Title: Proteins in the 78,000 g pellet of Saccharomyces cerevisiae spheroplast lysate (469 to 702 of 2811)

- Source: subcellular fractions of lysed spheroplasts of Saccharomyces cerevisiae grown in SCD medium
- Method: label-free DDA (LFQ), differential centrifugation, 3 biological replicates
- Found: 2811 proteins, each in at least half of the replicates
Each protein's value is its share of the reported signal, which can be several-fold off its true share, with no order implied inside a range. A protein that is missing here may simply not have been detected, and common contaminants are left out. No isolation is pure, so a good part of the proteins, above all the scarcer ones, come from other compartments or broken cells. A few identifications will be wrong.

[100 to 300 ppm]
- ADE12, Adenylosuccinate synthetase — known location: cytoplasm
- ARC15, Actin-related protein 2/3 complex subunit 5 — known location: cytoplasm and cytoskeleton
- ARC40, Actin-related protein 2/3 complex subunit 1 — known location: cytoplasm and cytoskeleton
- BEM2, GTPase-activating protein BEM2/IPL2
- CHS5, Chitin biosynthesis protein CHS5 — known location: Golgi
- ERV46, ER-derived vesicles protein ERV46 — known location: endoplasmic reticulum and Golgi
- FSH1, Family of serine hydrolases 1 — known location: cytoplasm and nucleus
- HXK2, Hexokinase-2
- IKI3, Elongator complex protein 1 — known location: cytoplasm and nucleus
- IMP4, U3 small nucleolar ribonucleoprotein protein IMP4 — known location: nucleus and nucleolus
- KRI1, Protein KRI1 — known location: nucleus and nucleolus
- MKT1, Post-transcriptional regulator MKT1 — known location: cytoplasm and cytosol
- NAM9, Small ribosomal subunit protein uS4m — known location: mitochondrion
- NOP6, Nucleolar protein 6 — known location: nucleus and nucleolus
- PEP4, Saccharopepsin — known location: vacuole
- PXR1, Protein PXR1 — known location: nucleus and nucleolus
- RFC1, Replication factor C subunit 1 — known location: nucleus
- RIF1, Telomere length regulator protein RIF1 — known location: nucleus and chromosome
- ROK1, ATP-dependent RNA helicase ROK1 — known location: nucleus and nucleolus
- RPB8, DNA-directed RNA polymerases I, II, and III subunit RPABC3 — known location: nucleus
- RSE1, Pre-mRNA-splicing factor RSE1 — known location: nucleus
- SEC27, Coatomer subunit beta' — known location: cytoplasm and Golgi
- SFB3, SED5-binding protein 3 — known location: cytoplasm and Golgi
- SMI1, Cell wall assembly regulator SMI1 — known location: nucleus
- TRM1, tRNA (guanine(26)-N(2))-dimethyltransferase, mitochondrial — known location: mitochondrion and nucleus
- TVP18, Golgi apparatus membrane protein TVP18 — known location: Golgi
- TY1B-BL, Transposon Ty1-BL Gag-Pol polyprotein — known location: cytoplasm and nucleus
- UBR2, E3 ubiquitin-protein ligase UBR2 — known location: cytoplasm
- YIF1, Protein transport protein YIF1 — known location: endoplasmic reticulum and Golgi

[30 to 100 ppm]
- ADO1, Adenosine kinase
- AFG2, ATPase family gene 2 protein — known location: cytoplasm
- AHA1, Hsp90 co-chaperone AHA1 — known location: cytoplasm
- AKL1, Serine/threonine-protein kinase AKL1
- AKR1, Palmitoyltransferase AKR1 — known location: early endosome membrane and Golgi
- ARC18, Actin-related protein 2/3 complex subunit 3 — known location: cytoplasm and cytoskeleton
- ARD1, N-terminal acetyltransferase A complex catalytic subunit ARD1 — known location: cytoplasm
- ARG1, Argininosuccinate synthase — known location: cytoplasm
- ARO3, Phospho-2-dehydro-3-deoxyheptonate aldolase, phenylalanine-inhibited
- ARO4, Phospho-2-dehydro-3-deoxyheptonate aldolase, tyrosine-inhibited
- ASK10, Activator of SKN7 protein 10 — known location: cytoplasm
- ATG27, Autophagy-related protein 27 — known location: cytoplasmic vesicle membrane and Golgi
- BCY1, cAMP-dependent protein kinase regulatory subunit — known location: cytoplasm and nucleus
- BFR2, Protein BFR2 — known location: nucleus and nucleolus
- BIR1, Chromosomal passenger complex protein BIR1
- BRE1, E3 ubiquitin-protein ligase BRE1 — known location: nucleus
- BRE5, UBP3-associated protein BRE5
- BUD20, Bud site selection protein 20 — known location: nucleus and cytoplasm
- BUD21, U3 small nucleolar RNA-associated protein 16 — known location: nucleus and nucleolus
- CAJ1, Protein CAJ1
- CCT6, T-complex protein 1 subunit zeta — known location: cytoplasm
- CCW14, Covalently-linked cell wall protein 14 — known location: secreted and cell wall
- CDC3, Cell division control protein 3 — known location: membrane and bud neck
- CDC39, General negative regulator of transcription subunit 1 — known location: cytoplasm and nucleus
- CDC48, Cell division control protein 48 — known location: microsome and endoplasmic reticulum
- CFT1, Protein CFT1 — known location: nucleus
- CIK1, Spindle pole body-associated protein CIK1 — known location: nucleus and cytoplasm
- CKB2, Casein kinase II subunit beta'
- CMS1, Protein CMS1 — known location: nucleus
- COG4, Conserved oligomeric Golgi complex subunit 4 — known location: Golgi
- COP1, Coatomer subunit alpha — known location: cytoplasm and Golgi
- CPR7, Peptidyl-prolyl cis-trans isomerase CYP7
- CSL4, Exosome complex component CSL4 — known location: cytoplasm and nucleus
- CSR1, Phosphatidylinositol transfer protein CSR1 — known location: cytoplasm and microsome
- CTR9, RNA polymerase-associated protein CTR9 — known location: nucleus and nucleoplasm
- CYC1, Cytochrome c isoform 1 — known location: mitochondrion
- DBP10, ATP-dependent RNA helicase DBP10 — known location: nucleus and nucleolus
- DBP6, ATP-dependent RNA helicase DBP6 — known location: nucleus and nucleolus
- DBP7, ATP-dependent RNA helicase DBP7 — known location: nucleus and nucleolus
- DBP8, ATP-dependent RNA helicase DBP8 — known location: nucleus and nucleolus
- DBR1, Lariat debranching enzyme — known location: nucleus and cytoplasm
- DFM1, DER1-like family member protein 1 — known location: endoplasmic reticulum
- DHH1, ATP-dependent RNA helicase DHH1 — known location: cytoplasm and p-body
- DRS2, Phospholipid-transporting ATPase DRS2 — known location: Golgi and endosome membrane
- EAP1, Protein EAP1 — known location: cytoplasm
- ECM1, Shuttling pre-60S factor ECM1 — known location: nucleus and nucleolus
- EFG1, rRNA-processing protein EFG1 — known location: nucleus and nucleolus
- EFM1, Protein-lysine N-methyltransferase EFM1 — known location: cytoplasm
- ELP3, Elongator complex protein 3 — known location: cytoplasm and nucleus
- ELP4, Elongator complex protein 4 — known location: cytoplasm and nucleus
- ENP1, Essential nuclear protein 1 — known location: cytoplasm and nucleus
- ENP2, Ribosome biogenesis protein ENP2 — known location: nucleus and nucleolus
- ERG10, Acetyl-CoA acetyltransferase — known location: cytoplasm and cytosol
- ERV29, ER-derived vesicles protein ERV29 — known location: endoplasmic reticulum
- ESF2, Pre-rRNA-processing protein ESF2 — known location: nucleus and nucleolus
- EXP1, ER export of PMA1 protein 1 — known location: endoplasmic reticulum and cytoplasmic vesicle
- FAA1, Long-chain-fatty-acid--CoA ligase 1 — known location: lipid droplet and cell membrane
- FAA4, Long-chain-fatty-acid--CoA ligase 4 — known location: lipid droplet
- FCF1, rRNA-processing protein FCF1 — known location: nucleus and nucleolus
- FCF2, rRNA-processing protein FCF2 — known location: nucleus and nucleolus
- FMP30, N-acyl-phosphatidylethanolamine-hydrolyzing phospholipase D, mitochondrial — known location: mitochondrion
- FPR1, FK506-binding protein 1 — known location: cytoplasm and mitochondrion
- FUR1, Uracil phosphoribosyltransferase
- FUS3, Mitogen-activated protein kinase FUS3 — known location: nucleus and cytoplasm
- GAL11, Mediator of RNA polymerase II transcription subunit 15 — known location: nucleus
- GAP1, General amino-acid permease GAP1 — known location: cell membrane and endoplasmic reticulum
- GAS1, 1,3-beta-glucanosyltransferase GAS1 — known location: cell membrane and secreted
- GBP2, Serine/arginine (SR)-type shuttling mRNA binding protein GBP2 — known location: cytoplasm and nucleus
- GCD1, Translation initiation factor eIF2B subunit gamma — known location: cytoplasm and cytosol
- GCD2, Translation initiation factor eIF2B subunit delta — known location: cytoplasm and cytosol
- GCN2, eIF-2-alpha kinase GCN2 — known location: cytoplasm
- GET4, Golgi to ER traffic protein 4 — known location: cytoplasm
- GIR2, Protein GIR2
- GLO3, ADP-ribosylation factor GTPase-activating protein GLO3 — known location: Golgi
- GPD2, Glycerol-3-phosphate dehydrogenase [NAD(+)] 2, mitochondrial — known location: cytoplasm and mitochondrion
- GRH1, GRASP65 homolog protein 1 — known location: cytoplasm and Golgi
- GUA1, GMP synthase [glutamine-hydrolyzing] — known location: cytoplasm and cytosol
- GUS1, Glutamate--tRNA ligase, cytoplasmic — known location: cytoplasm and mitochondrion
- HEK2, Heterogeneous nuclear rnp K-like protein 2 — known location: cytoplasm and p-body
- HOC1, Putative glycosyltransferase HOC1 — known location: Golgi
- HOM6, Homoserine dehydrogenase
- HSP104, Heat shock protein 104 — known location: cytoplasm and nucleus
- HTS1, Histidine--tRNA ligase, mitochondrial — known location: cytoplasm and mitochondrion
- IML1, Vacuolar membrane-associated protein IML1 — known location: vacuole
- INP53, Polyphosphatidylinositol phosphatase INP53 — known location: cytoplasm
- IPI1, Pre-rRNA-processing protein IPI1 — known location: nucleus
- IPP1, Inorganic pyrophosphatase — known location: cytoplasm
- KAR2, Endoplasmic reticulum chaperone BiP — known location: endoplasmic reticulum
- KEI1, Inositol phosphorylceramide synthase regulatory subunit KEI1 — known location: Golgi
- KEL3, Kelch repeat-containing protein 3
- KEX1, Pheromone-processing carboxypeptidase KEX1 — known location: Golgi
- KTR3, Probable mannosyltransferase KTR3 — known location: membrane
- LHP1, La protein homolog — known location: nucleus
- LRG1, Rho-GTPase-activating protein LRG1 — known location: cytoplasm and bud
- LRP1, Exosome complex protein LRP1 — known location: nucleus
- LSB3, LAS seventeen-binding protein 3 — known location: cytoplasm
- MDN1, Midasin — known location: nucleus and nucleolus
- MEX67, mRNA export factor MEX67 — known location: nucleus and cytoplasm
- MNN1, Alpha-1,3-mannosyltransferase MNN1 — known location: Golgi
- MNN11, Probable alpha-1,6-mannosyltransferase MNN11 — known location: Golgi
- MNN2, Alpha-1,2-mannosyltransferase MNN2 — known location: Golgi
- MNN9, Mannan polymerase complexes subunit MNN9 — known location: endoplasmic reticulum and Golgi
- MRD1, Multiple RNA-binding domain-containing protein 1 — known location: nucleus
- MSN4, Zinc finger protein MSN4 — known location: cytoplasm and nucleus
- NAR1, Cytosolic Fe-S cluster assembly factor NAR1 — known location: cytoplasm and nucleus
- NAS6, Probable 26S proteasome regulatory subunit p28
- NAT5, N-alpha-acetyltransferase NAT5 — known location: cytoplasm
- NMT1, Glycylpeptide N-tetradecanoyltransferase — known location: cytoplasm
- NOC4, Nucleolar complex protein 4 — known location: nucleus and nucleolus
- NOP14, Nucleolar complex protein 14 — known location: nucleus and nucleolus
- PBP1, PAB1-binding protein 1 — known location: cytoplasm and nucleus
- PDI1, Protein disulfide-isomerase — known location: endoplasmic reticulum
- PDR16, Phosphatidylinositol transfer protein PDR16 — known location: lipid droplet and microsome membrane
- PMR1, Calcium-transporting ATPase 1 — known location: Golgi
- PNC1, Nicotinamidase — known location: cytoplasm and nucleus
- POB3, FACT complex subunit POB3 — known location: nucleus and chromosome
- PRC1, Carboxypeptidase Y — known location: vacuole
- PTM1, Membrane protein PTM1 — known location: Golgi and early endosome membrane
- RAD27, Flap endonuclease 1 — known location: nucleus and nucleolus
- RAD30, DNA polymerase eta — known location: nucleus
- RAI1, Decapping nuclease RAI1 — known location: nucleus
- RAT1, 5'-3' exoribonuclease 2 — known location: nucleus
- RBD2, Rhomboid-type serine protease 2 — known location: Golgi
- RBG2, Ribosome-interacting GTPase 2 — known location: cytoplasm
- RCL1, rRNA processing protein RCL1 — known location: nucleus and nucleolus
- RDI1, Rho GDP-dissociation inhibitor — known location: cytoplasm
- REH1, Cytoplasmic 60S subunit biogenesis factor REH1 — known location: cytoplasm
- RET1, DNA-directed RNA polymerase III subunit RPC2 — known location: nucleus
- REX4, RNA exonuclease 4 — known location: nucleus
- RFC3, Replication factor C subunit 3 — known location: nucleus
- RIO2, Serine/threonine-protein kinase RIO2 — known location: cytoplasm and nucleus
- RIX7, Ribosome biogenesis ATPase RIX7 — known location: nucleus and nucleolus
- RKR1, E3 ubiquitin-protein ligase listerin — known location: nucleus and cytoplasm
- RLF2, Chromatin assembly factor 1 subunit A — known location: nucleus
- RNR1, Ribonucleoside-diphosphate reductase large chain 1 — known location: cytoplasm
- RPC31, DNA-directed RNA polymerase III subunit RPC7 — known location: nucleus
- RPC53, DNA-directed RNA polymerase III subunit RPC4 — known location: nucleus
- RPC82, DNA-directed RNA polymerase III subunit RPC3 — known location: cytoplasm and nucleus
- RPO31, DNA-directed RNA polymerase III subunit RPC1 — known location: nucleus
- RPO41, DNA-directed RNA polymerase, mitochondrial — known location: mitochondrion
- RQC2, Ribosome quality control complex subunit 2 — known location: cytoplasm
- RRP14, Ribosomal RNA-processing protein 14 — known location: nucleus and nucleolus
- RRP17, Ribosomal RNA-processing protein 17 — known location: nucleus and nucleolus
- RRP4, Exosome complex component RRP4 — known location: cytoplasm and nucleus
- RRP40, Exosome complex component RRP40 — known location: cytoplasm and nucleus
- RRP42, Exosome complex component RRP42 — known location: cytoplasm and nucleus
- RRP7, Ribosomal RNA-processing protein 7 — known location: nucleus and nucleolus
- RRP8, 25S rRNA (adenine(645)-N(1))-methyltransferase — known location: nucleus and nucleolus
- RSP5, E3 ubiquitin-protein ligase RSP5 — known location: cytoplasm and nucleus
- RTN1, Reticulon-like protein 1 — known location: endoplasmic reticulum
- RTT103, Regulator of Ty1 transposition protein 103 — known location: nucleus
- RVB1, RuvB-like protein 1 — known location: nucleus
- RVB2, RuvB-like protein 2 — known location: nucleus and nucleoplasm
- SAM1, S-adenosylmethionine synthase 1
- SAM2, S-adenosylmethionine synthase 2
- SAS10, Something about silencing protein 10 — known location: nucleus and nucleolus
- SEC17, Alpha-soluble NSF attachment protein — known location: membrane
- SEC26, Coatomer subunit beta — known location: cytoplasm and Golgi
- SEC31, Protein transport protein SEC31 — known location: cytoplasmic vesicle and copii-coated vesicle membrane
- SEC4, Ras-related protein SEC4 — known location: cytoplasmic vesicle and secretory vesicle membrane
- SFB2, SED5-binding protein 2 — known location: cytoplasm and Golgi
- SIP5, Protein SIP5 — known location: cytoplasm
- SKI2, Antiviral helicase SKI2 — known location: cytoplasm
- SKI3, Superkiller protein 3 — known location: cytoplasm and nucleus
- SKI8, Antiviral protein SKI8 — known location: cytoplasm and nucleus
- SKP1, Suppressor of kinetochore protein 1 — known location: cytoplasm and nucleus
- SLA1, Actin cytoskeleton-regulatory complex protein SLA1 — known location: nucleus and cell membrane
- SLF1, Protein SLF1
- SNC2, Synaptobrevin homolog 2 — known location: endomembrane system
- SOD1, Superoxide dismutase [Cu-Zn] — known location: cytoplasm and mitochondrion
- SRP21, Signal recognition particle subunit SRP21 — known location: cytoplasm and nucleus
- SST2, Protein SST2
- STE20, Serine/threonine-protein kinase STE20 — known location: cytoplasm and nucleus
- STI1, Heat shock protein STI1 — known location: cytoplasm
- SYH1, SMY2 homolog 2 — known location: cytoplasm
- SYP1, Suppressor of yeast profilin deletion — known location: bud neck
- TAF9, SAGA complex/transcription factor TFIID complex subunit TAF9 — known location: nucleus
- TAL1, Transaldolase
- THI7/THI72, Thiamine transporter — known location: membrane
- THO1, Protein THO1
- TIF4632, Eukaryotic initiation factor 4F subunit p130 — known location: cytoplasm
- TKL2, Transketolase 2
- TMA16, Translation machinery-associated protein 16 — known location: nucleus
- TMA20, Translation machinery-associated protein 20 — known location: cytoplasm
- TRX1, Thioredoxin-1 — known location: nucleus and cytoplasm
- TSA1, Peroxiredoxin TSA1 — known location: cytoplasm
- TY2A-C, Transposon Ty2-C Gag polyprotein — known location: cytoplasm
- UBP3, Ubiquitin carboxyl-terminal hydrolase 3
- URB2, Nucleolar pre-ribosomal-associated protein 2 — known location: nucleus and nucleolus
- UTP11, U3 small nucleolar RNA-associated protein 11 — known location: nucleus and nucleolus
- UTP14, U3 small nucleolar RNA-associated protein 14 — known location: nucleus and nucleolus
- UTP25, U3 small nucleolar RNA-associated protein 25 — known location: nucleus and nucleolus
- UTP6, U3 small nucleolar RNA-associated protein 6 — known location: nucleus and nucleolus
- VIP1, Inositol hexakisphosphate and diphosphoinositol-pentakisphosphate kinase — known location: cytoplasm and cytoskeleton
- VMA6, V-type proton ATPase subunit d — known location: vacuole
- VPS17, Vacuolar protein sorting-associated protein 17 — known location: endomembrane system
- YBL028C, UPF0642 protein YBL028C
- YCR043C, Uncharacterized protein YCR043C
- YKL063C, Uncharacterized protein YKL063C
- YLR363W-A, Uncharacterized protein YLR363W-A — known location: nucleus
- YNL035C, Uncharacterized WD repeat-containing protein YNL035C
- YOR342C, Uncharacterized protein YOR342C — known location: cytoplasm and nucleus
- YPK1, Serine/threonine-protein kinase YPK1 — known location: cytoplasm and cell membrane
- YRB2, Ran-specific GTPase-activating protein 2 — known location: nucleus
- YVH1, Tyrosine-protein phosphatase YVH1